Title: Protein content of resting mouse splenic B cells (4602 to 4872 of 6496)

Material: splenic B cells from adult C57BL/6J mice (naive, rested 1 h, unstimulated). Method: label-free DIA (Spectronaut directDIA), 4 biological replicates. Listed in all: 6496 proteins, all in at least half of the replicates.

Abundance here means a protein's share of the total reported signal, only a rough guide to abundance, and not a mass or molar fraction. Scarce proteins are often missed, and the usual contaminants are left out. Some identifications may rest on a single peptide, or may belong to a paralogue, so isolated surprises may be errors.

rank,gene,protein id,abundance (ppm),found in
4602,Gimap6,Q8K349,9.3,4/4
4603,C1galt1c1,Q9JMG2,9.3,4/4
4604,Rpp25l,Q99JH1,9.3,4/4
4605,Zc3h12d,Q8BIY3,9.3,4/4
4606,Impa2,Q91UZ5,9.2,4/4
4607,Rnf169,E9Q7F2,9.2,4/4
4608,Nubpl,Q9CWD8,9.2,4/4
4609,Bltp2,Q5SYL3,9.2,4/4
4610,Serpine2,Q07235,9.2,3/4
4611,Anks1a,P59672,9.2,4/4
4612,Trappc2l,Q9JME7,9.2,4/4
4613,Slc33a1,Q99J27,9.2,4/4
4614,Psmb5,O55234,9.2,4/4
4615,Q922M7,Q922M7,9.2,4/4
4616,Dda1,Q9D9Z5,9.2,4/4
4617,Pld3,O35405,9.2,4/4
4618,Hps5,P59438,9.2,4/4
4619,Mrpl42,Q9CPV3,9.1,4/4
4620,Mrpl34,Q99N91,9.1,3/4
4621,L3mbtl2,P59178,9.1,4/4
4622,Znf668,Q8K2R5,9.1,4/4
4623,Vps37a,Q8CHS8,9.1,4/4
4624,Cep41,Q99NF3,9.1,4/4
4625,Ino80b,Q99PT3,9.1,4/4
4626,Mlf2,Q99KX1,9.1,4/4
4627,Mars2,Q499X9,9.1,4/4
4628,Pot1,Q91WC1,9.1,4/4
4629,Tnrc6b,Q8BKI2,9,4/4
4630,Fhit,O89106,9,4/4
4631,Chchd6,Q91VN4,9,4/4
4632,Haus1,Q8BHX1,9,4/4
4633,Leng1,Q9DB98,9,4/4
4634,Rab19,P35294,9,4/4
4635,Rmnd1,Q8CI78,9,4/4
4636,Slc25a17,O70579,9,4/4
4637,Reep4,Q8K072,9,4/4
4638,Rbmx2,Q8R0F5,9,4/4
4639,Gba1,P17439,9,4/4
4640,Pkp1,P97350,9,4/4
4641,Samd1,D3YXK1,9,4/4
4642,Msl2,Q69ZF8,8.9,4/4
4643,Gpr183,Q3U6B2,8.9,4/4
4644,Cep63,Q3UPP8,8.9,4/4
4645,Prmt9,Q3U3W5,8.9,4/4
4646,Vti1a,O89116,8.9,4/4
4647,Tdp2,Q9JJX7,8.9,4/4
4648,Tespa1,Q3U132,8.9,4/4
4649,Ergic2,Q9CR89,8.9,4/4
4650,Tnip1,Q9WUU8,8.9,4/4
4651,Psmf1,Q8BHL8,8.9,4/4
4652,Slc7a6os,Q7TPE5,8.9,4/4
4653,Lin7c,O88952,8.9,4/4
4654,Zyg11b,Q3UFS0,8.9,4/4
4655,Irak2,Q8CFA1,8.9,4/4
4656,Krtcap2,Q5RL79,8.9,4/4
4657,Cenpa,O35216,8.9,3/4
4658,Atpaf2,Q91YY4,8.9,4/4
4659,Prkci,Q62074,8.9,3/4
4660,Wdfy2,Q8BUB4,8.8,4/4
4661,Tollip,Q9QZ06,8.8,4/4
4662,Ube2r2,Q6ZWZ2,8.8,4/4
4663,Cnot11,Q9CWN7,8.8,4/4
4664,Cnot8,Q9D8X5,8.8,4/4
4665,Pnpla6,Q3TRM4,8.8,4/4
4666,Rybp,Q8CCI5,8.8,4/4
4667,Cyb561d2,Q9WUE3,8.8,4/4
4668,Sdcbp,O08992,8.8,4/4
4669,Mafk,Q61827,8.8,4/4
4670,Naa16,Q9DBB4,8.8,4/4
4671,Ovca2,Q9D7E3,8.7,3/4
4672,Coq3,Q8BMS4,8.7,4/4
4673,Cnot7,Q60809,8.7,4/4
4674,Ctsb,P10605,8.7,4/4
4675,Mrpl27,Q99N92,8.7,4/4
4676,Zc3h3,Q8CHP0,8.7,4/4
4677,Ap5b1,Q3TAP4,8.7,4/4
4678,Cir1,Q9DA19,8.7,4/4
4679,Kdelr1,Q99JH8,8.7,4/4
4680,Prkaca,P05132,8.6,4/4
4681,Znf263,Q8CF60,8.6,4/4
4682,Ubap1,Q8BH48,8.6,4/4
4683,Dennd1b,Q3U1T9,8.6,4/4
4684,Mark3,Q03141,8.6,4/4
4685,Abcc4,E9Q236,8.6,4/4
4686,Timm10,P62073,8.6,4/4
4687,Zfp91,Q62511,8.6,4/4
4688,Tgfbr2,Q62312,8.6,4/4
4689,Stard10,Q9JMD3,8.6,4/4
4690,Ndufaf5,A2APY7,8.5,4/4
4691,Rgs10,Q9CQE5,8.5,4/4
4692,Riok2,Q9CQS5,8.5,4/4
4693,Med19,Q8C1S0,8.5,4/4
4694,Zbtb11,G5E8B9,8.5,4/4
4695,Selenof,Q9ERR7,8.5,4/4
4696,Lrrc41,Q8K1C9,8.5,4/4
4697,Polr2m,Q6P6I6,8.5,4/4
4698,Dnajc1,Q61712,8.5,4/4
4699,Pias2,Q8C5D8,8.5,4/4
4700,Mrps2,Q924T2,8.5,4/4
4701,Aars2,Q14CH7,8.5,4/4
4702,Pus3,Q9JI38,8.4,4/4
4703,Flot1,O08917,8.4,4/4
4704,Rrm2,P11157,8.4,4/4
4705,Zfand6,Q9DCH6,8.4,4/4
4706,Rap2b,P61226,8.4,4/4
4707,Trit1,Q80UN9,8.4,3/4
4708,Mrps33,Q9D2R8,8.4,4/4
4709,Man1b1,A2AJ15,8.4,4/4
4710,Mbtd1,Q6P5G3,8.4,4/4
4711,Smarcad1,Q04692,8.4,4/4
4712,Myo1f,P70248,8.4,4/4
4713,Fah,P35505,8.4,4/4
4714,Triobp,Q99KW3,8.4,4/4
4715,Prkd3,Q8K1Y2,8.3,4/4
4716,Slc35b2,Q91ZN5,8.3,4/4
4717,Glyctk,Q8QZY2,8.3,4/4
4718,Capn7,Q9R1S8,8.3,4/4
4719,Znf131,Q8K3J5,8.3,4/4
4720,Orc4,O88708,8.3,4/4
4721,Ing1,Q9QXV3,8.3,4/4
4722,Map7d1,A2AJI0,8.3,4/4
4723,Nsun6,Q7TS68,8.3,4/4
4724,Eif2ak2,Q03963,8.3,4/4
4725,Atr,Q9JKK8,8.3,4/4
4726,Fbxo7,Q3U7U3,8.3,4/4
4727,Llgl1,Q80Y17,8.2,4/4
4728,Golga7,Q91W53,8.2,4/4
4729,Fbxw11,Q5SRY7,8.2,4/4
4730,Commd1,Q8K4M5,8.2,4/4
4731,Sgk3,Q9ERE3,8.2,4/4
4732,Mettl17,Q3U2U7,8.2,3/4
4733,Noa1,Q9JJG9,8.2,4/4
4734,Nars2,Q8BGV0,8.2,4/4
4735,Tex264,E9Q137,8.2,4/4
4736,Sigirr,Q9JLZ8,8.2,4/4
4737,Mlst8,Q9DCJ1,8.2,4/4
4738,Mapk12,O08911,8.2,4/4
4739,Chmp6,P0C0A3,8.2,4/4
4740,Haus4,Q8BFT2,8.2,4/4
4741,Carhsp1,Q9CR86,8.2,4/4
4742,Chmp2b,Q8BJF9,8.2,4/4
4743,Mmab,Q9D273,8.1,4/4
4744,Mtmr9,Q9Z2D0,8.1,4/4
4745,Nkap,Q9D0F4,8.1,4/4
4746,Man1a2,P39098,8.1,4/4
4747,Bnip3l,Q9Z2F7,8.1,4/4
4748,Stard5,Q9EPQ7,8.1,4/4
4749,B3gnt8,Q8R3I9,8.1,4/4
4750,Plbd2,Q3TCN2,8.1,3/4
4751,Usb1,Q91W78,8.1,4/4
4752,Tyk2,Q9R117,8.1,4/4
4753,Pdp2,Q504M2,8.1,4/4
4754,Slc7a5,Q9Z127,8.1,4/4
4755,Ripk2,P58801,8,4/4
4756,Pc,Q05920,8,4/4
4757,Kctd14,A0A0U1RPG8,8,4/4
4758,Mrps12,O35680,8,4/4
4759,Slamf1,Q9QUM4,8,4/4
4760,Hdac6,Q9Z2V5,8,4/4
4761,Tdrd7,Q8K1H1,8,4/4
4762,Nutf2,P61971,8,4/4
4763,Map3k4,O08648,8,4/4
4764,Lcmt1,A0A0U1RNF2,8,4/4
4765,Fbxo28,Q8BIG4,8,4/4
4766,Mllt1,Q8CJ76,8,4/4
4767,Ctu1,Q99J10,8,4/4
4768,Mgst3,Q9CPU4,8,4/4
4769,Wwp2,Q9DBH0,8,4/4
4770,Mrpl30,Q9D7N6,8,4/4
4771,Sidt2,Q8CIF6,8,4/4
4772,Nmt2,O70311,7.9,4/4
4773,Tgfbrap1,Q3UR70,7.9,3/4
4774,C1galt1,Q9JJ06,7.9,4/4
4775,Rmnd5a,Q80YQ8,7.9,4/4
4776,Oas3,Q8VI93,7.9,4/4
4777,P01796,P01796,7.9,4/4
4778,Yrdc,Q3U5F4,7.9,4/4
4779,Golt1b,Q9CR60,7.9,4/4
4780,Pttg1ip,Q8R143,7.9,4/4
4781,Dhdh,Q9DBB8,7.9,4/4
4782,P01680,P01680,7.9,4/4
4783,Ncoa1,P70365,7.9,4/4
4784,Atox1,O08997,7.9,4/4
4785,Ptpmt1,Q66GT5,7.9,4/4
4786,Psmg3,Q9CZH3,7.9,4/4
4787,Cdyl2,Q9D5D8,7.8,4/4
4788,Slc4a7,Q8BTY2,7.8,4/4
4789,Diaph2,O70566,7.8,3/4
4790,Rad18,Q9QXK2,7.8,4/4
4791,Txnip,Q8BG60,7.8,4/4
4792,Med15,Q924H2,7.8,4/4
4793,Rnf220,Q6PDX6,7.8,4/4
4794,Dctn6,Q9WUB4,7.8,4/4
4795,Daglb,Q91WC9,7.8,4/4
4796,Uri1,Q3TLD5,7.8,4/4
4797,Dnaja4,Q9JMC3,7.8,4/4
4798,Il2rg,P34902,7.8,4/4
4799,Lss,Q8BLN5,7.8,4/4
4800,Srp19,Q9D7A6,7.8,4/4
4801,Msantd2,Q6NZR2,7.7,4/4
4802,Fam3a,Q9D8T0,7.7,4/4
4803,Mrpl48,Q8JZS9,7.7,4/4
4804,Orc1,Q9Z1N2,7.7,4/4
4805,Coa7,Q921H9,7.7,4/4
4806,Alcam,Q61490,7.7,3/4
4807,Pdcd2,P46718,7.7,4/4
4808,Borcs6,Q9D6W8,7.7,4/4
4809,Mrps18a,Q99N85,7.7,4/4
4810,Ing5,Q9D8Y8,7.7,4/4
4811,Tmem230,Q8CIB6,7.7,4/4
4812,Kdm4a,Q8BW72,7.7,3/4
4813,Cdk8,Q8R3L8,7.7,4/4
4814,Vkorc1,Q9CRC0,7.6,4/4
4815,Tm6sf1,P58749,7.6,4/4
4816,Mtnd1,P03888,7.6,4/4
4817,Erc1,Q99MI1,7.6,4/4
4818,Hdac8,Q8VH37,7.6,4/4
4819,Poc1a,Q8JZX3,7.6,4/4
4820,Rrm2b,Q6PEE3,7.6,4/4
4821,Morf4l2,Q9R0Q4,7.6,4/4
4822,Adissp,Q9D1K7,7.6,4/4
4823,Cript,O70333,7.6,4/4
4824,Fiz1,Q9WTJ4,7.6,4/4
4825,Pbxip1,Q3TVI8,7.5,4/4
4826,Samsn1,P57725,7.5,3/4
4827,L3mbtl3,Q8BLB7,7.5,4/4
4828,Parl,Q5XJY4,7.5,4/4
4829,Nfic,P70255,7.5,4/4
4830,Atp1b1,P14094,7.5,4/4
4831,Lipn,Q3U4B4,7.5,3/4
4832,Hps6,Q8BLY7,7.5,4/4
4833,Slfn2,Q9Z0I6,7.5,4/4
4834,Cplx2,P84086,7.5,4/4
4835,Il4r,P16382,7.5,4/4
4836,Cabs1,Q8C633,7.5,3/4
4837,Adat1,Q9JHI2,7.5,4/4
4838,Rere,Q80TZ9,7.5,4/4
4839,Fcrl1,Q8R4Y0,7.5,4/4
4840,Adcy7,P51829,7.5,4/4
4841,Zmym3,Q9JLM4,7.5,4/4
4842,Cst3,P21460,7.5,4/4
4843,Bola1,Q9D8S9,7.5,4/4
4844,Dctn5,Q9QZB9,7.5,4/4
4845,Dipk1a,Q9D6I7,7.4,4/4
4846,Opa3,Q505D7,7.4,4/4
4847,Dtnbp1,Q91WZ8,7.4,4/4
4848,Dynll2,Q9D0M5,7.4,4/4
4849,Dnaaf5,B9EJR8,7.4,4/4
4850,Ube3b,Q9ES34,7.4,4/4
4851,Cp,Q61147,7.4,2/4
4852,Ints15,Q8BGA7,7.4,4/4
4853,Mcrip1,Q3UGS4,7.3,4/4
4854,Serhl,Q9EPB5,7.3,4/4
4855,Wrap53,Q8VC51,7.3,4/4
4856,Mtif3,Q9CZD5,7.3,4/4
4857,Dop1b,Q3UHQ6,7.3,4/4
4858,Yipf4,Q8C407,7.3,4/4
4859,Trim27,Q62158,7.3,4/4
4860,Tlk1,Q8C0V0,7.3,4/4
4861,Mrpl20,Q9CQL4,7.3,4/4
4862,Kyat1,Q8BTY1,7.2,4/4
4863,Pecr,Q99MZ7,7.2,4/4
4864,Aldh7a1,Q9DBF1,7.2,4/4
4865,Mvb12a,Q78HU3,7.2,4/4
4866,Ptcd1,Q8C2E4,7.2,4/4
4867,Ccdc117,Q6PB51,7.2,4/4
4868,Ptpn12,P35831,7.2,4/4
4869,Fkbp11,Q9D1M7,7.2,4/4
4870,Ptp4a3,Q9D658,7.2,3/4
4871,Mkln1,O89050,7.2,4/4
4872,Mapk11,Q9WUI1,7.2,4/4